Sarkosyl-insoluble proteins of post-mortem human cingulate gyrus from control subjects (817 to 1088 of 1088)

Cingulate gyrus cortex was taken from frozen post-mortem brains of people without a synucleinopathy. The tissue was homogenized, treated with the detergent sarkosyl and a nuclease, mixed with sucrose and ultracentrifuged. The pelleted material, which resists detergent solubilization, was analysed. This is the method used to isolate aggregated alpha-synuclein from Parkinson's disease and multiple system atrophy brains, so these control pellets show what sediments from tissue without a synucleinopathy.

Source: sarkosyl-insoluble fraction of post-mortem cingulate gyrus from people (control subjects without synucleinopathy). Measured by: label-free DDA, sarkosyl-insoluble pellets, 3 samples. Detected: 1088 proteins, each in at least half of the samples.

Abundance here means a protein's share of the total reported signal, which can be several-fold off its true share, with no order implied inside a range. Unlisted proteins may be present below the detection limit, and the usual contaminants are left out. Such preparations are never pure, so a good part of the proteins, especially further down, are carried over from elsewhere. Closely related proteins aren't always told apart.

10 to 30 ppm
{"gene name": "A0A3B3ISG8", "protein name": "NADH dehydrogenase [ubiquinone] 1 alpha subcomplex subunit 9, mitochondrial"}
{"gene name": "ACLY", "protein name": "ATP-citrate synthase"}
{"gene name": "ACTR2", "protein name": "Actin-related protein 2"}
{"gene name": "ADD1", "protein name": "Alpha-adducin"}
{"gene name": "AGPS", "protein name": "Alkyldihydroxyacetonephosphate synthase, peroxisomal"}
{"gene name": "AIFM1", "protein name": "Apoptosis-inducing factor 1, mitochondrial"}
{"gene name": "ANKFY1", "protein name": "Rabankyrin-5"}
{"gene name": "ANXA11", "protein name": "Annexin A11"}
{"gene name": "APMAP", "protein name": "Adipocyte plasma membrane-associated protein"}
{"gene name": "ARG1", "protein name": "Arginase-1"}
{"gene name": "ARL8A", "protein name": "ADP-ribosylation factor-like protein 8A"}
{"gene name": "ATL1", "protein name": "Atlastin-1"}
{"gene name": "C4A", "protein name": "Complement C4-A"}
{"gene name": "CACYBP", "protein name": "Calcyclin-binding protein"}
{"gene name": "CAV2", "protein name": "Caveolin-2"}
{"gene name": "CD59", "protein name": "CD59 glycoprotein"}
{"gene name": "CDC42", "protein name": "Cell division control protein 42 homolog"}
{"gene name": "CDK12", "protein name": "Cyclin-dependent kinase 12"}
{"gene name": "COL6A3", "protein name": "Collagen alpha-3(VI) chain"}
{"gene name": "CTNNB1", "protein name": "Catenin beta-1"}
{"gene name": "DAAM2", "protein name": "Disheveled-associated activator of morphogenesis 2"}
{"gene name": "DIRAS1", "protein name": "GTP-binding protein Di-Ras1"}
{"gene name": "DNAJC5", "protein name": "DnaJ homolog subfamily C member 5"}
{"gene name": "DUSP23", "protein name": "Dual specificity protein phosphatase 23"}
{"gene name": "EEF1G", "protein name": "Elongation factor 1-gamma"}
{"gene name": "FKBP4", "protein name": "Peptidyl-prolyl cis-trans isomerase FKBP4"}
{"gene name": "GCLC", "protein name": "Glutamate--cysteine ligase catalytic subunit"}
{"gene name": "GPS1", "protein name": "COP9 signalosome complex subunit 1"}
{"gene name": "H2AC20", "protein name": "Histone H2A type 2-C"}
{"gene name": "H2AZ2", "protein name": "Histone H2A.V"}
{"gene name": "HINT3", "protein name": "Adenosine 5'-monophosphoramidase HINT3"}
{"gene name": "HNRNPH1", "protein name": "Heterogeneous nuclear ribonucleoprotein H"}
{"gene name": "HPCA", "protein name": "Neuron-specific calcium-binding protein hippocalcin"}
{"gene name": "HSPA4", "protein name": "Heat shock 70 kDa protein 4"}
{"gene name": "IFI16", "protein name": "Gamma-interferon-inducible protein 16"}
{"gene name": "IGHA2", "protein name": "Immunoglobulin heavy constant alpha 2"}
{"gene name": "INF2", "protein name": "Inverted formin-2"}
{"gene name": "ITGA1", "protein name": "Integrin alpha-1"}
{"gene name": "KRAS", "protein name": "GTPase KRas"}
{"gene name": "L1CAM", "protein name": "Neural cell adhesion molecule L1"}
{"gene name": "M0QYT0", "protein name": "RRM domain-containing protein"}
{"gene name": "MBLAC2", "protein name": "Acyl-coenzyme A thioesterase MBLAC2"}
{"gene name": "MFGE8", "protein name": "Lactadherin"}
{"gene name": "NAXE", "protein name": "NAD(P)H-hydrate epimerase"}
{"gene name": "NDUFA13", "protein name": "NADH dehydrogenase [ubiquinone] 1 alpha subcomplex subunit 13"}
{"gene name": "NDUFB4", "protein name": "NADH dehydrogenase [ubiquinone] 1 beta subcomplex subunit 4"}
{"gene name": "NDUFB9", "protein name": "NADH dehydrogenase [ubiquinone] 1 beta subcomplex subunit 9"}
{"gene name": "NDUFV2", "protein name": "NADH dehydrogenase [ubiquinone] flavoprotein 2, mitochondrial"}
{"gene name": "NEDD8-MDP1", "protein name": "NEDD8-MDP1 readthrough"}
{"gene name": "OLA1", "protein name": "Obg-like ATPase 1"}
{"gene name": "OPCML", "protein name": "Opioid-binding protein/cell adhesion molecule"}
{"gene name": "PHYHIP", "protein name": "Phytanoyl-CoA hydroxylase-interacting protein"}
{"gene name": "PRKAR1A", "protein name": "cAMP-dependent protein kinase type I-alpha regulatory subunit"}
{"gene name": "PURA", "protein name": "Transcriptional activator protein Pur-alpha"}
{"gene name": "RAB18", "protein name": "Ras-related protein Rab-18"}
{"gene name": "RAB21", "protein name": "Ras-related protein Rab-21"}
{"gene name": "RASAL1", "protein name": "RasGAP-activating-like protein 1"}
{"gene name": "RRAS", "protein name": "Ras-related protein R-Ras"}
{"gene name": "SCD5", "protein name": "Stearoyl-CoA desaturase 5"}
{"gene name": "SEPTIN10", "protein name": "Septin-10"}
{"gene name": "SFPQ", "protein name": "Splicing factor, proline- and glutamine-rich"}
{"gene name": "SFXN1", "protein name": "Sideroflexin-1"}
{"gene name": "SLC17A7", "protein name": "Vesicular glutamate transporter 1"}
{"gene name": "SLC25A22", "protein name": "Mitochondrial glutamate carrier 1"}
{"gene name": "SLC3A2", "protein name": "4F2 cell-surface antigen heavy chain"}
{"gene name": "SLC44A2", "protein name": "Choline transporter-like protein 2"}
{"gene name": "SNCG", "protein name": "Gamma-synuclein"}
{"gene name": "SNRPE", "protein name": "Small nuclear ribonucleoprotein E"}
{"gene name": "STMN1", "protein name": "Stathmin"}
{"gene name": "STXBP3", "protein name": "Syntaxin-binding protein 3"}
{"gene name": "TIMM44", "protein name": "Mitochondrial import inner membrane translocase subunit TIM44"}
{"gene name": "TMOD2", "protein name": "Tropomodulin-2"}
{"gene name": "TPM1", "protein name": "Tropomyosin 1 (Alpha), isoform CRA_b"}
{"gene name": "TPM4", "protein name": "Tropomyosin alpha-4 chain"}
{"gene name": "TRA2B", "protein name": "Transformer-2 protein homolog beta"}
{"gene name": "TSN", "protein name": "Translin"}
{"gene name": "UQCRFS1", "protein name": "Cytochrome b-c1 complex subunit Rieske, mitochondrial"}
{"gene name": "USP14", "protein name": "Ubiquitin carboxyl-terminal hydrolase 14"}
{"gene name": "VPS13C", "protein name": "Intermembrane lipid transfer protein VPS13C"}
{"gene name": "VTN", "protein name": "Vitronectin"}
{"gene name": "WASHC4", "protein name": "WASH complex subunit 4"}
{"gene name": "XRCC5", "protein name": "X-ray repair cross-complementing protein 5"}
{"gene name": "YARS1", "protein name": "Tyrosine--tRNA ligase, cytoplasmic"}

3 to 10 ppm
{"gene": "ACAT1", "protein": "Acetyl-CoA acetyltransferase, mitochondrial"}
{"gene": "ACTN1", "protein": "Alpha-actinin-1"}
{"gene": "ACTN2", "protein": "Alpha-actinin-2"}
{"gene": "ACTR3", "protein": "Actin-related protein 3"}
{"gene": "AGPAT4", "protein": "1-acyl-sn-glycerol-3-phosphate acyltransferase delta"}
{"gene": "AGTPBP1", "protein": "Cytosolic carboxypeptidase 1"}
{"gene": "AK5", "protein": "Adenylate kinase isoenzyme 5"}
{"gene": "ANK3", "protein": "Ankyrin-3"}
{"gene": "ANXA4", "protein": "Annexin A4"}
{"gene": "AP1B1", "protein": "AP-1 complex subunit beta-1"}
{"gene": "APPL1", "protein": "DCC-interacting protein 13-alpha"}
{"gene": "ARL8B", "protein": "ADP-ribosylation factor-like protein 8B"}
{"gene": "ATP2B4", "protein": "Plasma membrane calcium-transporting ATPase 4"}
{"gene": "ATP9A", "protein": "Probable phospholipid-transporting ATPase IIA"}
{"gene": "BPNT1", "protein": "3'(2'),5'-bisphosphate nucleotidase 1"}
{"gene": "C1QBP", "protein": "Complement component 1 Q subcomponent-binding protein, mitochondrial"}
{"gene": "C1QTNF5", "protein": "Complement C1q tumor necrosis factor-related protein 5"}
{"gene": "CAPNS1", "protein": "Calpain small subunit 1"}
{"gene": "CAPZA2", "protein": "F-actin-capping protein subunit alpha-2"}
{"gene": "CAVIN2", "protein": "Caveolae-associated protein 2"}
{"gene": "CDC37", "protein": "Hsp90 co-chaperone Cdc37"}
{"gene": "CHCHD3", "protein": "MICOS complex subunit"}
{"gene": "CLASP2", "protein": "CLIP-associating protein 2"}
{"gene": "CLINT1", "protein": "Clathrin interactor 1"}
{"gene": "CMPK1", "protein": "UMP-CMP kinase"}
{"gene": "COQ10B", "protein": "Coenzyme Q-binding protein COQ10 homolog B, mitochondrial"}
{"gene": "CPNE2", "protein": "Copine-2"}
{"gene": "CPNE3", "protein": "Copine-3"}
{"gene": "CTSG", "protein": "Cathepsin G"}
{"gene": "CUL4B", "protein": "Cullin-4B"}
{"gene": "DCLK2", "protein": "Serine/threonine-protein kinase DCLK2"}
{"gene": "DDT", "protein": "D-dopachrome decarboxylase"}
{"gene": "DDX17", "protein": "Probable ATP-dependent RNA helicase DDX17"}
{"gene": "DDX5", "protein": "Probable ATP-dependent RNA helicase DDX5"}
{"gene": "DLG2", "protein": "Disks large homolog 2"}
{"gene": "DNM1L", "protein": "Dynamin-1-like protein"}
{"gene": "DOCK5", "protein": "Dedicator of cytokinesis protein 5"}
{"gene": "DPYS", "protein": "Dihydropyrimidinase"}
{"gene": "DYNC1LI2", "protein": "Cytoplasmic dynein 1 light intermediate chain 2"}
{"gene": "EDIL3", "protein": "EGF-like repeat and discoidin I-like domain-containing protein 3"}
{"gene": "EHD1", "protein": "EH domain-containing protein 1"}
{"gene": "EHD3", "protein": "EH domain-containing protein 3"}
{"gene": "EMILIN1", "protein": "EMILIN-1"}
{"gene": "ETFA", "protein": "Electron transfer flavoprotein subunit alpha, mitochondrial"}
{"gene": "FARP1", "protein": "FERM, ARHGEF and pleckstrin domain-containing protein 1"}
{"gene": "FBN1", "protein": "Fibrillin-1"}
{"gene": "FH", "protein": "Fumarate hydratase, mitochondrial"}
{"gene": "FLNB", "protein": "Filamin-B"}
{"gene": "FLT1", "protein": "Vascular endothelial growth factor receptor 1"}
{"gene": "FOLH1", "protein": "Glutamate carboxypeptidase 2"}
{"gene": "GAA", "protein": "Lysosomal alpha-glucosidase"}
{"gene": "GABRA2", "protein": "Gamma-aminobutyric acid receptor subunit alpha-2"}
{"gene": "GALC", "protein": "Galactocerebrosidase"}
{"gene": "GNA14", "protein": "Guanine nucleotide-binding protein subunit alpha-14"}
{"gene": "GNAI3", "protein": "Guanine nucleotide-binding protein G(i) subunit alpha-3"}
{"gene": "GSTM2", "protein": "Glutathione S-transferase Mu 2"}
{"gene": "HEPACAM", "protein": "Hepatic and glial cell adhesion molecule"}
{"gene": "HNRNPDL", "protein": "Heterogeneous nuclear ribonucleoprotein D-like"}
{"gene": "HNRNPH2", "protein": "Heterogeneous nuclear ribonucleoprotein H2"}
{"gene": "HNRNPUL2-BSCL2", "protein": "Heterogeneous nuclear ribonucleoprotein U-like protein 2"}
{"gene": "JOSD1", "protein": "Josephin-1"}
{"gene": "KIAA0513", "protein": "Uncharacterized protein KIAA0513"}
{"gene": "KIF5B", "protein": "Kinesin-1 heavy chain"}
{"gene": "LGALS8", "protein": "Galectin-8"}
{"gene": "LRPPRC", "protein": "Leucine-rich PPR motif-containing protein, mitochondrial"}
{"gene": "MACROH2A2", "protein": "Core histone macro-H2A.2"}
{"gene": "MAOB", "protein": "Amine oxidase [flavin-containing] B"}
{"gene": "MAP6D1", "protein": "MAP6 domain containing 1, isoform CRA_b"}
{"gene": "MAPK8IP3", "protein": "C-Jun-amino-terminal kinase-interacting protein 3"}
{"gene": "MBOAT7", "protein": "Membrane-bound acylglycerophosphatidylinositol O-acyltransferase MBOAT7"}
{"gene": "MINK1", "protein": "Misshapen-like kinase 1"}
{"gene": "MPC2", "protein": "Mitochondrial pyruvate carrier"}
{"gene": "MPO", "protein": "Myeloperoxidase"}
{"gene": "MRPL18", "protein": "Large ribosomal subunit protein uL18m"}
{"gene": "MTCH2", "protein": "Mitochondrial carrier homolog 2"}
{"gene": "MTMR10", "protein": "Myotubularin-related protein 10"}
{"gene": "MYH14", "protein": "Myosin-14"}
{"gene": "MYL12B", "protein": "Myosin regulatory light chain 12B"}
{"gene": "NAGK", "protein": "N-acetyl-D-glucosamine kinase"}
{"gene": "NAMPT", "protein": "Nicotinamide phosphoribosyltransferase"}
{"gene": "NAP1L1", "protein": "Nucleosome assembly protein 1-like 1"}
{"gene": "NCALD", "protein": "Neurocalcin-delta"}
{"gene": "NCEH1", "protein": "Arylacetamide deacetylase-like 1"}
{"gene": "NDUFA12", "protein": "NADH dehydrogenase [ubiquinone] 1 alpha subcomplex subunit 12"}
{"gene": "NDUFA5", "protein": "NADH dehydrogenase [ubiquinone] 1 alpha subcomplex subunit 5"}
{"gene": "NDUFB3", "protein": "NADH dehydrogenase [ubiquinone] 1 beta subcomplex subunit 3"}
{"gene": "NDUFB7", "protein": "NADH dehydrogenase [ubiquinone] 1 beta subcomplex subunit 7"}
{"gene": "NIPSNAP1", "protein": "Protein NipSnap homolog 1"}
{"gene": "NNT", "protein": "NAD(P) transhydrogenase, mitochondrial"}
{"gene": "NQO2", "protein": "Ribosyldihydronicotinamide dehydrogenase [quinone]"}
{"gene": "NTM", "protein": "Neurotrimin"}
{"gene": "OLFML3", "protein": "cDNA FLJ58142, highly similar to Olfactomedin-like protein 3"}
{"gene": "OXR1", "protein": "Oxidation resistance protein 1"}
{"gene": "P2RY12", "protein": "P2Y purinoceptor 12"}
{"gene": "P4HB", "protein": "Protein disulfide-isomerase"}
{"gene": "PAICS", "protein": "Multifunctional protein ADE2"}
{"gene": "PARP4", "protein": "Protein mono-ADP-ribosyltransferase PARP4"}
{"gene": "PCYOX1", "protein": "Prenylcysteine oxidase 1"}
{"gene": "PDE1C", "protein": "Dual specificity calcium/calmodulin-dependent 3',5'-cyclic nucleotide phosphodiesterase 1C"}
{"gene": "PDXP", "protein": "Chronophin"}
{"gene": "PGBD5", "protein": "PiggyBac transposable element-derived protein 5"}
{"gene": "PGM2L1", "protein": "Glucose 1,6-bisphosphate synthase"}
{"gene": "PIP5K1C", "protein": "Phosphatidylinositol 4-phosphate 5-kinase type-1 gamma"}
{"gene": "PPIB", "protein": "Peptidyl-prolyl cis-trans isomerase B"}
{"gene": "PPME1", "protein": "Protein phosphatase methylesterase 1"}
{"gene": "PPP1CA", "protein": "Serine/threonine-protein phosphatase PP1-alpha catalytic subunit"}
{"gene": "PPP1CB", "protein": "Serine/threonine-protein phosphatase PP1-beta catalytic subunit"}
{"gene": "PPP1CC", "protein": "Serine/threonine-protein phosphatase PP1-gamma catalytic subunit"}
{"gene": "PPP2CA", "protein": "Serine/threonine-protein phosphatase 2A catalytic subunit alpha isoform"}
{"gene": "PPP2CB", "protein": "Serine/threonine-protein phosphatase 2A catalytic subunit beta isoform"}
{"gene": "PREP", "protein": "Prolyl endopeptidase"}
{"gene": "PRKACB", "protein": "cAMP-dependent protein kinase catalytic subunit beta"}
{"gene": "PRKAR2A", "protein": "cAMP-dependent protein kinase type II-alpha regulatory subunit"}
{"gene": "PRKAR2B", "protein": "cAMP-dependent protein kinase type II-beta regulatory subunit"}
{"gene": "PRP4K", "protein": "Serine/threonine-protein kinase PRP4 homolog"}
{"gene": "PRPF8", "protein": "Pre-mRNA-processing-splicing factor 8"}
{"gene": "PRXL2A", "protein": "Peroxiredoxin-like 2A"}
{"gene": "PYGM", "protein": "Glycogen phosphorylase, muscle form"}
{"gene": "RAB12", "protein": "Ras-related protein Rab-12"}
{"gene": "RAB4A", "protein": "Ras-related protein Rab-4A"}
{"gene": "RAB5A", "protein": "Ras-related protein Rab-5A"}
{"gene": "RAB5B", "protein": "Ras-related protein Rab-5B"}
{"gene": "RAB5C", "protein": "Ras-related protein Rab-5C"}
{"gene": "RAB6A", "protein": "Ras-related protein Rab-6A"}
{"gene": "RAB8A", "protein": "Ras-related protein Rab-8A"}
{"gene": "RAB8B", "protein": "Ras-related protein Rab-8B"}
{"gene": "RAP1B", "protein": "Ras-related protein Rap-1b"}
{"gene": "RPS14", "protein": "40S ribosomal protein S14"}
{"gene": "RPS5", "protein": "40S ribosomal protein S5"}
{"gene": "RPS7", "protein": "40S ribosomal protein S7"}
{"gene": "RYR2", "protein": "Ryanodine receptor 2"}
{"gene": "SARS", "protein": "Serine--tRNA ligase, cytoplasmic"}
{"gene": "SCP2", "protein": "Sterol carrier protein 2"}
{"gene": "SDHB", "protein": "Succinate dehydrogenase [ubiquinone] iron-sulfur subunit, mitochondrial"}
{"gene": "SEPT5", "protein": "HCG2002594, isoform CRA_c"}
{"gene": "SEPTIN4", "protein": "Septin-4"}
{"gene": "SFXN3", "protein": "Sidoreflexin"}
{"gene": "SLC1A4", "protein": "Neutral amino acid transporter A"}
{"gene": "SLC8A2", "protein": "Sodium/calcium exchanger 2"}
{"gene": "SLC9A6", "protein": "Sodium/hydrogen exchanger 6"}
{"gene": "SRCIN1", "protein": "SRC kinase-signaling inhibitor 1"}
{"gene": "STIP1", "protein": "Stress-induced-phosphoprotein 1"}
{"gene": "SYNCRIP", "protein": "Heterogeneous nuclear ribonucleoprotein Q"}
{"gene": "SYNGAP1", "protein": "Ras/Rap GTPase-activating protein SynGAP"}
{"gene": "TBC1D17", "protein": "TBC1 domain family member 17"}
{"gene": "TBC1D24", "protein": "TBC1 domain family member 24"}
{"gene": "TOP2B", "protein": "DNA topoisomerase 2-beta"}
{"gene": "TRIM2", "protein": "Tripartite motif-containing protein 2"}
{"gene": "TUBA1C", "protein": "Tubulin alpha chain"}
{"gene": "TUBB6", "protein": "Tubulin beta-6 chain"}
{"gene": "VAMP1", "protein": "Vesicle-associated membrane protein 1"}
{"gene": "VAPA", "protein": "Vesicle-associated membrane protein-associated protein A"}
{"gene": "VCL", "protein": "Vinculin"}
{"gene": "VPS26C", "protein": "VPS26 endosomal protein sorting factor C"}
{"gene": "VPS29", "protein": "Vacuolar protein sorting-associated protein 29"}
{"gene": "WDR47", "protein": "WD repeat-containing protein 47"}
{"gene": "ZCCHC17", "protein": "Zinc finger CCHC domain-containing protein 17"}

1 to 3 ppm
{"gene": "ACADVL", "protein": "Very long-chain specific acyl-CoA dehydrogenase, mitochondrial"}
{"gene": "GET1", "protein": "Guided entry of tail-anchored proteins factor 1"}
{"gene": "GRIA2", "protein": "Glutamate receptor 2"}
{"gene": "INPP1", "protein": "Inositol polyphosphate 1-phosphatase"}
{"gene": "KCTD12", "protein": "BTB/POZ domain-containing protein KCTD12"}
{"gene": "KCTD16", "protein": "BTB/POZ domain-containing protein KCTD16"}
{"gene": "LETM1", "protein": "Mitochondrial proton/calcium exchanger protein"}
{"gene": "MYLK", "protein": "Myosin light chain kinase, smooth muscle"}
{"gene": "NDUFA6", "protein": "NADH dehydrogenase [ubiquinone] 1 alpha subcomplex subunit 6"}
{"gene": "NDUFS8", "protein": "NADH dehydrogenase [ubiquinone] iron-sulfur protein 8, mitochondrial"}
{"gene": "PC", "protein": "Pyruvate carboxylase, mitochondrial"}
{"gene": "PDIA6", "protein": "Protein disulfide-isomerase A6"}
{"gene": "PIP4K2B", "protein": "Phosphatidylinositol 5-phosphate 4-kinase type-2 beta"}
{"gene": "PRKACA", "protein": "cAMP-dependent protein kinase catalytic subunit alpha"}
{"gene": "PRKCE", "protein": "Protein kinase C epsilon type"}
{"gene": "RAD23B", "protein": "UV excision repair protein RAD23 homolog B"}
{"gene": "RPLP0", "protein": "Large ribosomal subunit protein uL10"}
{"gene": "RPS10-NUDT3", "protein": "RPS10-NUDT3 readthrough"}
{"gene": "SCN2A", "protein": "Sodium channel protein"}
{"gene": "SDC4", "protein": "Syndecan-4"}
{"gene": "SLC2A3", "protein": "Solute carrier family 2, facilitated glucose transporter member 3"}
{"gene": "SLC4A1", "protein": "Band 3 anion transport protein"}
{"gene": "SMR3B", "protein": "Submaxillary gland androgen-regulated protein 3B"}
{"gene": "STT3B", "protein": "Dolichyl-diphosphooligosaccharide--protein glycosyltransferase subunit STT3B"}
{"gene": "SYNPR", "protein": "Synaptoporin"}
{"gene": "TGFBI", "protein": "Transforming growth factor-beta-induced protein ig-h3"}
{"gene": "TRIM3", "protein": "Tripartite motif-containing protein 3"}
{"gene": "VPS26B", "protein": "Vacuolar protein sorting-associated protein 26B"}

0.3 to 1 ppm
{"symbol": "ACAA1", "protein": "3-ketoacyl-CoA thiolase, peroxisomal"}
{"symbol": "CYRIA", "protein": "CYFIP-related Rac1 interactor A"}
{"symbol": "DMXL2", "protein": "DmX-like protein 2"}
{"symbol": "NDUFB6", "protein": "NADH dehydrogenase [ubiquinone] 1 beta subcomplex subunit 6"}